rpt-4, Probable 26S proteasome regulatory subunit 10B, Caenorhabditis elegans [O17071]

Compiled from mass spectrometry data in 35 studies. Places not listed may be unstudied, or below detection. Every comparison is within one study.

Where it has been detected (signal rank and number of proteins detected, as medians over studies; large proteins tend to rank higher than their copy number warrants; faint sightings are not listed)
gravid adult [rank 300 of 3400 (1 study)]
whole animal [rank 350 of 4300 (5 studies, 310 to 500)]
embryo [rank 310 of 1900 (1 study)]
gonad [rank 370 of 2500 (1 study)]
whole body [rank 530 of 4700 (9 studies, middle half 390 to 740)]
dauer larva [rank 470 of 3100 (1 study)]
larva [rank 510 of 3300 (1 study)]
young adult [rank 500 of 3000 (4 studies, 320 to 720)]
whole organism [rank 570 of 3800 (7 studies, 280 to 940)]
whole worm [rank 400 of 1400 (1 study)]
adult worm [rank 520 of 2100 (1 study)]
L4 larva [rank 710 of 3800 (2 studies, 480 to 950)]
germline [rank 350 of 720 (1 study)]
intestine [rank 730 of 2100 (1 study)]

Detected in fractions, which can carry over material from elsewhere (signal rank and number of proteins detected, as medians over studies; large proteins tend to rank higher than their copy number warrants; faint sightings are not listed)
whole-animal lysate, insoluble fraction [rank 240 of 2700 (1 study)]
whole animal, insoluble fraction [rank 420 of 3900 (1 study)]
whole-animal lysate, soluble fraction [rank 550 of 4000 (1 study)]
whole animal, polysomes [rank 680 of 2900 (1 study)]
L4 larva, mitochondria [rank 1100 of 5900 (1 study)]

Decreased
added Sip1 vs no added chaperone, in soluble fraction of lysate from non-synchronized hsp-17 deletion Caenorhabditis elegans heated at 37 °C: 1.6× (n=4)

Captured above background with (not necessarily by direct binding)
MSTR-1::TurboID pull-down vs wild-type N2 (no TurboID), in streptavidin pull-downs from L4-stage Caenorhabditis elegans worms grown on OP50 with biotin at 25 C: quantified only in MSTR-1 TurboID (n=3)

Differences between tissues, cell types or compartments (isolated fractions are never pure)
gonad vs intestine, single-worm tissue, in Caenorhabditis elegans: 2.1× higher (n=6)
gonad vs intestine, tissue pooled from five worms, in Caenorhabditis elegans: 1.7× higher (n=4)
gonad vs intestine, in Caenorhabditis elegans: 1.9× higher (n=3)